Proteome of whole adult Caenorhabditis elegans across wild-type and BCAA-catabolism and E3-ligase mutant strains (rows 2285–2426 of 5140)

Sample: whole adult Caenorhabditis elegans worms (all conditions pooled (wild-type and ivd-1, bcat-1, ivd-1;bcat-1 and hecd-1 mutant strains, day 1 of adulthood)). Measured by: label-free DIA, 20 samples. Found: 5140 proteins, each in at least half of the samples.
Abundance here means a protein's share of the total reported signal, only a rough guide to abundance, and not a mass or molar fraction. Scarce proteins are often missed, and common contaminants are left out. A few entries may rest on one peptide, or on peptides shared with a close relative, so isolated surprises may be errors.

{"rank": 2285, "gene": "CELE_F20D6.11", "name": "Rieske domain-containing protein", "amount (ppm)": 35, "seen_in": "20/20"}
{"rank": 2286, "gene": "pph-6", "name": "Serine/threonine-protein phosphatase 6 catalytic subunit", "amount (ppm)": 35, "seen_in": "20/20"}
{"rank": 2287, "gene": "trpp-5", "name": "TRansport Protein Particle", "amount (ppm)": 35, "seen_in": "20/20"}
{"rank": 2288, "gene": "cox-10", "name": "Protoheme IX farnesyltransferase, mitochondrial", "amount (ppm)": 35, "seen_in": "20/20"}
{"rank": 2289, "gene": "hap-1", "name": "Inosine triphosphate pyrophosphatase", "amount (ppm)": 35, "seen_in": "20/20"}
{"rank": 2290, "gene": "CELE_Y73F8A.27", "name": "2Fe-2S ferredoxin-type domain-containing protein", "amount (ppm)": 35, "seen_in": "20/20"}
{"rank": 2291, "gene": "rmd-6", "name": "Regulator of Microtubule Dynamics", "amount (ppm)": 35, "seen_in": "20/20"}
{"rank": 2292, "gene": "gcc-2", "name": "GRIP and coiled-coil domain-containing protein 2", "amount (ppm)": 35, "seen_in": "20/20"}
{"rank": 2293, "gene": "sth-1", "name": "Novel protein", "amount (ppm)": 35, "seen_in": "20/20"}
{"rank": 2294, "gene": "unc-115", "name": "Actin-binding lim zn-finger protein limatin involved in axon guidance", "amount (ppm)": 35, "seen_in": "20/20"}
{"rank": 2295, "gene": "dhs-11", "name": "DeHydrogenases, Short chain", "amount (ppm)": 35, "seen_in": "20/20"}
{"rank": 2296, "gene": "fntb-1", "name": "FarNesylTransferase, Beta subunit", "amount (ppm)": 35, "seen_in": "20/20"}
{"rank": 2297, "gene": "CELE_D2013.6", "name": "GRAM domain-containing protein", "amount (ppm)": 35, "seen_in": "20/20"}
{"rank": 2298, "gene": "dnj-16", "name": "DNaJ domain (Prokaryotic heat shock protein)", "amount (ppm)": 35, "seen_in": "20/20"}
{"rank": 2299, "gene": "fipp-1", "name": "Factor Interacting with Poly(A) Polymerase", "amount (ppm)": 35, "seen_in": "20/20"}
{"rank": 2300, "gene": "csnk-1", "name": "Casein kinase I gamma", "amount (ppm)": 35, "seen_in": "20/20"}
{"rank": 2301, "gene": "CELE_Y25C1A.13", "name": "Delta(3,5)-Delta(2,4)-dienoyl-CoA isomerase, mitochondrial", "amount (ppm)": 35, "seen_in": "20/20"}
{"rank": 2302, "gene": "CELE_R148.3", "name": "DUF2846 domain-containing protein", "amount (ppm)": 35, "seen_in": "20/20"}
{"rank": 2303, "gene": "sftb-1", "name": "Splicing Factor ThreeB (3b) Subunit homolog", "amount (ppm)": 35, "seen_in": "20/20"}
{"rank": 2304, "gene": "hmg-4", "name": "FACT complex subunit SSRP1-A", "amount (ppm)": 35, "seen_in": "20/20"}
{"rank": 2305, "gene": "strl-1", "name": "Steroidogenic acute regulatory-like protein 1", "amount (ppm)": 35, "seen_in": "20/20"}
{"rank": 2306, "gene": "ain-1", "name": "ALG-1 INteracting protein", "amount (ppm)": 35, "seen_in": "20/20"}
{"rank": 2307, "gene": "ego-2", "name": "Enhancer of Glp-One (Glp-1)", "amount (ppm)": 35, "seen_in": "20/20"}
{"rank": 2308, "gene": "cdr-2", "name": "CaDmium Responsive", "amount (ppm)": 35, "seen_in": "20/20"}
{"rank": 2309, "gene": "CELE_F38A1.8", "name": "SRP54-type proteins GTP-binding domain-containing protein", "amount (ppm)": 35, "seen_in": "20/20"}
{"rank": 2310, "gene": "dnj-9", "name": "DNaJ domain (Prokaryotic heat shock protein)", "amount (ppm)": 34, "seen_in": "20/20"}
{"rank": 2311, "gene": "cept-1", "name": "Choline/EthanolaminePhosphoTransferase", "amount (ppm)": 34, "seen_in": "20/20"}
{"rank": 2312, "gene": "CELE_R07B7.8", "name": "Lipase_GDSL domain-containing protein", "amount (ppm)": 34, "seen_in": "20/20"}
{"rank": 2313, "gene": "mrps-34", "name": "Mitochondrial Ribosomal Protein, Small", "amount (ppm)": 34, "seen_in": "20/20"}
{"rank": 2314, "gene": "C52A10.1", "name": "Carboxylic ester hydrolase", "amount (ppm)": 34, "seen_in": "20/20"}
{"rank": 2315, "gene": "let-630", "name": "Small ribosomal subunit protein mS39", "amount (ppm)": 34, "seen_in": "20/20"}
{"rank": 2316, "gene": "rnst-2", "name": "Ribonuclease T2 protein rnst-2", "amount (ppm)": 34, "seen_in": "20/20"}
{"rank": 2317, "gene": "riok-1", "name": "Serine/threonine-protein kinase RIO1", "amount (ppm)": 34, "seen_in": "20/20"}
{"rank": 2318, "gene": "exc-4", "name": "Chloride intracellular channel exc-4", "amount (ppm)": 34, "seen_in": "20/20"}
{"rank": 2319, "gene": "unc-32", "name": "V-type proton ATPase 116 kDa subunit a 1", "amount (ppm)": 34, "seen_in": "20/20"}
{"rank": 2320, "gene": "CELE_T12D8.10", "name": "BolA family protein", "amount (ppm)": 34, "seen_in": "20/20"}
{"rank": 2321, "gene": "clp-7", "name": "CaLPain family", "amount (ppm)": 34, "seen_in": "20/20"}
{"rank": 2322, "gene": "sel-1", "name": "S5 DRBM domain-containing protein", "amount (ppm)": 34, "seen_in": "20/20"}
{"rank": 2323, "gene": "col-12/col-13", "name": "Cuticle collagen 12", "amount (ppm)": 34, "seen_in": "20/20"}
{"rank": 2324, "gene": "hrpf-1", "name": "HnRNP F homolog", "amount (ppm)": 34, "seen_in": "20/20"}
{"rank": 2325, "gene": "pat-6", "name": "Paralyzed arrest at two-fold protein 6", "amount (ppm)": 34, "seen_in": "20/20"}
{"rank": 2326, "gene": "sto-1", "name": "Stomatin-1", "amount (ppm)": 34, "seen_in": "20/20"}
{"rank": 2327, "gene": "CELE_H27A22.1", "name": "Glutaminyl-peptide cyclotransferase", "amount (ppm)": 34, "seen_in": "20/20"}
{"rank": 2328, "gene": "zwl-1", "name": "Protein zwilch homolog", "amount (ppm)": 34, "seen_in": "20/20"}
{"rank": 2329, "gene": "ZC262.2", "name": "Uncharacterized protein ZC262.2", "amount (ppm)": 34, "seen_in": "20/20"}
{"rank": 2330, "gene": "mrps-14", "name": "Small ribosomal subunit protein uS14m", "amount (ppm)": 34, "seen_in": "20/20"}
{"rank": 2331, "gene": "emr-1", "name": "Emerin homolog 1", "amount (ppm)": 34, "seen_in": "20/20"}
{"rank": 2332, "gene": "CELE_F38A5.2", "name": "TraB domain-containing protein", "amount (ppm)": 34, "seen_in": "20/20"}
{"rank": 2333, "gene": "CELE_Y45G5AL.1", "name": "Late endosomal/lysosomal adaptor and MAPK and MTOR activator 1", "amount (ppm)": 34, "seen_in": "20/20"}
{"rank": 2334, "gene": "sel-9", "name": "Suppressor/enhancer of lin-12 protein 9", "amount (ppm)": 34, "seen_in": "20/20"}
{"rank": 2335, "gene": "grsp-2", "name": "Glycine Rich Secreted Protein", "amount (ppm)": 34, "seen_in": "20/20"}
{"rank": 2336, "gene": "CELE_F33H2.6", "name": "Regulator of microtubule dynamics protein 1", "amount (ppm)": 34, "seen_in": "20/20"}
{"rank": 2337, "gene": "T27F2.1", "name": "Uncharacterized protein T27F2.1", "amount (ppm)": 34, "seen_in": "20/20"}
{"rank": 2338, "gene": "spr-2", "name": "Suppressor of presenilin-2", "amount (ppm)": 34, "seen_in": "20/20"}
{"rank": 2339, "gene": "CELE_ZK84.1", "name": "Flocculation protein FLO11", "amount (ppm)": 34, "seen_in": "20/20"}
{"rank": 2340, "gene": "ubl-5", "name": "Ubiquitin-like protein 5", "amount (ppm)": 34, "seen_in": "20/20"}
{"rank": 2341, "gene": "dis-3", "name": "Probable exosome complex exonuclease RRP44", "amount (ppm)": 34, "seen_in": "20/20"}
{"rank": 2342, "gene": "CELE_Y51H4A.15", "name": "Pre-rRNA-processing protein TSR2 homolog", "amount (ppm)": 34, "seen_in": "20/20"}
{"rank": 2343, "gene": "cpn-4", "name": "Calponin-homology (CH) domain-containing protein", "amount (ppm)": 34, "seen_in": "20/20"}
{"rank": 2344, "gene": "dnc-3", "name": "DyNactin Complex component", "amount (ppm)": 34, "seen_in": "20/20"}
{"rank": 2345, "gene": "CELE_F40A3.2", "name": "EGF-like domain-containing protein", "amount (ppm)": 34, "seen_in": "20/20"}
{"rank": 2346, "gene": "dpf-3", "name": "Dipeptidyl Peptidase Four (IV) family", "amount (ppm)": 34, "seen_in": "20/20"}
{"rank": 2347, "gene": "nol-16", "name": "Nucleolar protein 16", "amount (ppm)": 34, "seen_in": "20/20"}
{"rank": 2348, "gene": "nstp-5", "name": "Nucleotide Sugar TransPorter family", "amount (ppm)": 34, "seen_in": "20/20"}
{"rank": 2349, "gene": "CELE_E01A2.1", "name": "GCS light chain", "amount (ppm)": 34, "seen_in": "20/20"}
{"rank": 2350, "gene": "CELE_ZK228.3", "name": "YitH/HolE acetyltransferase (GNAT) domain-containing protein", "amount (ppm)": 34, "seen_in": "17/20"}
{"rank": 2351, "gene": "grsp-1", "name": "Glycine Rich Secreted Protein", "amount (ppm)": 34, "seen_in": "20/20"}
{"rank": 2352, "gene": "F42H10.3", "name": "LIM and SH3 domain protein F42H10.3", "amount (ppm)": 33, "seen_in": "20/20"}
{"rank": 2353, "gene": "CELE_F56D5.6", "name": "FK506-binding protein 5-like", "amount (ppm)": 33, "seen_in": "20/20"}
{"rank": 2354, "gene": "bca-2", "name": "Carbonic anhydrase", "amount (ppm)": 33, "seen_in": "20/20"}
{"rank": 2355, "gene": "CELE_F49D11.10", "name": "WD_REPEATS_REGION domain-containing protein", "amount (ppm)": 33, "seen_in": "20/20"}
{"rank": 2356, "gene": "CELE_Y18D10A.16", "name": "Cytochrome c oxidase assembly factor 5", "amount (ppm)": 33, "seen_in": "20/20"}
{"rank": 2357, "gene": "C01G10.9", "name": "Methylthioribose-1-phosphate isomerase", "amount (ppm)": 33, "seen_in": "20/20"}
{"rank": 2358, "gene": "col-101", "name": "COLlagen", "amount (ppm)": 33, "seen_in": "20/20"}
{"rank": 2359, "gene": "CELE_F38B6.4", "name": "Trifunctional purine biosynthetic protein adenosine-3", "amount (ppm)": 33, "seen_in": "20/20"}
{"rank": 2360, "gene": "lsm-3", "name": "LSM Sm-like protein", "amount (ppm)": 33, "seen_in": "20/20"}
{"rank": 2361, "gene": "cka-1", "name": "Choline Kinase A", "amount (ppm)": 33, "seen_in": "20/20"}
{"rank": 2362, "gene": "CELE_Y82E9BR.18", "name": "Nuclear export mediator factor NEMF", "amount (ppm)": 33, "seen_in": "20/20"}
{"rank": 2363, "gene": "mboa-6", "name": "Lysophospholipid acyltransferase 5", "amount (ppm)": 33, "seen_in": "20/20"}
{"rank": 2364, "gene": "brp-1", "name": "Bypass of Response to Pheromone in yeast", "amount (ppm)": 33, "seen_in": "20/20"}
{"rank": 2365, "gene": "elo-3", "name": "Putative fatty acid elongase 3", "amount (ppm)": 33, "seen_in": "20/20"}
{"rank": 2366, "gene": "nos-3", "name": "NanOS related", "amount (ppm)": 33, "seen_in": "20/20"}
{"rank": 2367, "gene": "exos-2", "name": "Exosome complex component RRP4 homolog", "amount (ppm)": 33, "seen_in": "20/20"}
{"rank": 2368, "gene": "cdd-2", "name": "Cytidine deaminase", "amount (ppm)": 33, "seen_in": "20/20"}
{"rank": 2369, "gene": "top-1", "name": "DNA topoisomerase 1", "amount (ppm)": 33, "seen_in": "20/20"}
{"rank": 2370, "gene": "CELE_F21C10.7", "name": "Ig-like domain-containing protein", "amount (ppm)": 33, "seen_in": "20/20"}
{"rank": 2371, "gene": "CELE_R53.5", "name": "Peroxiredoxin-like 2A", "amount (ppm)": 33, "seen_in": "20/20"}
{"rank": 2372, "gene": "CELE_Y57A10A.27", "name": "Armadillo repeat-containing protein 4", "amount (ppm)": 33, "seen_in": "20/20"}
{"rank": 2373, "gene": "CELE_Y37E11B.5", "name": "tRNA-dihydrouridine(47) synthase", "amount (ppm)": 33, "seen_in": "20/20"}
{"rank": 2374, "gene": "ttr-35", "name": "TransThyretin-Related family domain", "amount (ppm)": 33, "seen_in": "20/20"}
{"rank": 2375, "gene": "phat-3", "name": "PHAryngeal gland Toxin-related", "amount (ppm)": 33, "seen_in": "20/20"}
{"rank": 2376, "gene": "plst-1", "name": "PLaSTin (Actin bundling protein) homolog", "amount (ppm)": 33, "seen_in": "20/20"}
{"rank": 2377, "gene": "crn-2", "name": "Cell death-related nuclease 2", "amount (ppm)": 33, "seen_in": "20/20"}
{"rank": 2378, "gene": "him-3", "name": "High Incidence of Males (Increased X chromosome loss)", "amount (ppm)": 33, "seen_in": "20/20"}
{"rank": 2379, "gene": "unc-57", "name": "Endophilin-A homolog", "amount (ppm)": 33, "seen_in": "20/20"}
{"rank": 2380, "gene": "CELE_T11G6.8", "name": "Pre-mRNA-splicing factor RBM22", "amount (ppm)": 32, "seen_in": "20/20"}
{"rank": 2381, "gene": "mec-7", "name": "Tubulin beta-1 chain", "amount (ppm)": 32, "seen_in": "20/20"}
{"rank": 2382, "gene": "gly-5", "name": "Polypeptide N-acetylgalactosaminyltransferase 5", "amount (ppm)": 32, "seen_in": "20/20"}
{"rank": 2383, "gene": "ent-1", "name": "Equilibrative Nucleoside Transporter", "amount (ppm)": 32, "seen_in": "20/20"}
{"rank": 2384, "gene": "aly-1", "name": "Ref/ALY RNA export adaptor family", "amount (ppm)": 32, "seen_in": "20/20"}
{"rank": 2385, "gene": "amph-1", "name": "AMPHiphysin homolog", "amount (ppm)": 32, "seen_in": "20/20"}
{"rank": 2386, "gene": "dod-17", "name": "Downstream Of DAF-16 (Regulated by DAF-16)", "amount (ppm)": 32, "seen_in": "20/20"}
{"rank": 2387, "gene": "set-18", "name": "Histone-lysine N-methyltransferase set-18", "amount (ppm)": 32, "seen_in": "20/20"}
{"rank": 2388, "gene": "mrps-6", "name": "Mitochondrial Ribosomal Protein, Small", "amount (ppm)": 32, "seen_in": "20/20"}
{"rank": 2389, "gene": "rnr-2", "name": "Ribonucleoside-diphosphate reductase small chain", "amount (ppm)": 32, "seen_in": "20/20"}
{"rank": 2390, "gene": "clk-1", "name": "NADPH-dependent 3-demethoxyubiquinone 3-hydroxylase, mitochondrial", "amount (ppm)": 32, "seen_in": "20/20"}
{"rank": 2391, "gene": "csn-5", "name": "COP9 signalosome complex subunit 5", "amount (ppm)": 32, "seen_in": "20/20"}
{"rank": 2392, "gene": "hpo-6", "name": "CUB_2 domain-containing protein", "amount (ppm)": 32, "seen_in": "20/20"}
{"rank": 2393, "gene": "phat-4", "name": "PHAryngeal gland Toxin-related", "amount (ppm)": 32, "seen_in": "20/20"}
{"rank": 2394, "gene": "gln-5", "name": "GLutamiNe synthetase (Glutamate-ammonia ligase)", "amount (ppm)": 32, "seen_in": "20/20"}
{"rank": 2395, "gene": "mppb-1", "name": "Mitochondrial-processing peptidase subunit beta", "amount (ppm)": 32, "seen_in": "20/20"}
{"rank": 2396, "gene": "cnp-2", "name": "Calcineurin-interacting protein 2", "amount (ppm)": 32, "seen_in": "20/20"}
{"rank": 2397, "gene": "C12D12.1", "name": "IgGFc_binding domain-containing protein", "amount (ppm)": 32, "seen_in": "20/20"}
{"rank": 2398, "gene": "itx-1", "name": "InTestinal NeureXin-like", "amount (ppm)": 32, "seen_in": "20/20"}
{"rank": 2399, "gene": "bbln-1", "name": "Bublin coiled-coil protein", "amount (ppm)": 32, "seen_in": "20/20"}
{"rank": 2400, "gene": "ntl-9", "name": "NOT-Like (Yeast CCR4/NOT complex component)", "amount (ppm)": 32, "seen_in": "20/20"}
{"rank": 2401, "gene": "CELE_Y44E3A.6", "name": "FHA domain-containing protein", "amount (ppm)": 32, "seen_in": "20/20"}
{"rank": 2402, "gene": "CELE_ZC449.5", "name": "Proteoglycan 4", "amount (ppm)": 32, "seen_in": "20/20"}
{"rank": 2403, "gene": "dnj-10", "name": "DnaJ homolog dnj-10", "amount (ppm)": 32, "seen_in": "20/20"}
{"rank": 2404, "gene": "mbl-1", "name": "Muscleblind-like protein", "amount (ppm)": 32, "seen_in": "20/20"}
{"rank": 2405, "gene": "sdz-24", "name": "SKN-1 Dependent Zygotic transcript", "amount (ppm)": 32, "seen_in": "20/20"}
{"rank": 2406, "gene": "CELE_F40F8.5", "name": "Expressed conserved protein", "amount (ppm)": 32, "seen_in": "20/20"}
{"rank": 2407, "gene": "mec-5", "name": "MEC-5", "amount (ppm)": 32, "seen_in": "20/20"}
{"rank": 2408, "gene": "dlg-1", "name": "Disks large homolog 1", "amount (ppm)": 32, "seen_in": "20/20"}
{"rank": 2409, "gene": "sac-1", "name": "SAC1 PIP phosphatase (Yeast Suppressor of ACtin) homolog", "amount (ppm)": 32, "seen_in": "20/20"}
{"rank": 2410, "gene": "CELE_T13H5.4", "name": "Matrin-type domain-containing protein", "amount (ppm)": 32, "seen_in": "20/20"}
{"rank": 2411, "gene": "CELE_F39H12.3", "name": "RIIa domain-containing protein", "amount (ppm)": 32, "seen_in": "20/20"}
{"rank": 2412, "gene": "ncbp-2", "name": "Nuclear cap-binding protein subunit 2", "amount (ppm)": 32, "seen_in": "20/20"}
{"rank": 2413, "gene": "CELE_Y47D9A.1", "name": "Nucleotidyl transferase domain-containing protein", "amount (ppm)": 32, "seen_in": "20/20"}
{"rank": 2414, "gene": "B0379.1", "name": "Uncharacterized protein", "amount (ppm)": 32, "seen_in": "20/20"}
{"rank": 2415, "gene": "col-117", "name": "COLlagen", "amount (ppm)": 32, "seen_in": "20/20"}
{"rank": 2416, "gene": "rfp-1", "name": "E3 ubiquitin-protein ligase bre-1", "amount (ppm)": 32, "seen_in": "20/20"}
{"rank": 2417, "gene": "B0238.11", "name": "HMG box domain-containing protein", "amount (ppm)": 32, "seen_in": "20/20"}
{"rank": 2418, "gene": "zmp-4", "name": "Zinc MetalloProtease", "amount (ppm)": 32, "seen_in": "20/20"}
{"rank": 2419, "gene": "acox-1.4", "name": "Acyl-coenzyme A oxidase acox-1.4", "amount (ppm)": 32, "seen_in": "20/20"}
{"rank": 2420, "gene": "cbs-1", "name": "Cystathionine beta-synthase cbs-1", "amount (ppm)": 32, "seen_in": "20/20"}
{"rank": 2421, "gene": "exos-7", "name": "EXOSome (Multiexonuclease complex) component", "amount (ppm)": 32, "seen_in": "20/20"}
{"rank": 2422, "gene": "Y92H12BL.1", "name": "Threonylcarbamoyladenosine tRNA methylthiotransferase", "amount (ppm)": 32, "seen_in": "20/20"}
{"rank": 2423, "gene": "repo-1", "name": "REversed POlarity in early embryos", "amount (ppm)": 32, "seen_in": "20/20"}
{"rank": 2424, "gene": "mrps-21", "name": "Mitochondrial Ribosomal Protein, Small", "amount (ppm)": 31, "seen_in": "20/20"}
{"rank": 2425, "gene": "CELE_ZC412.3", "name": "Abnormal cell migration protein 18-like fibronectin type I domain-containing protein", "amount (ppm)": 31, "seen_in": "20/20"}
{"rank": 2426, "gene": "smu-1", "name": "Smu-1 suppressor of mec-8 and unc-52 protein", "amount (ppm)": 31, "seen_in": "20/20"}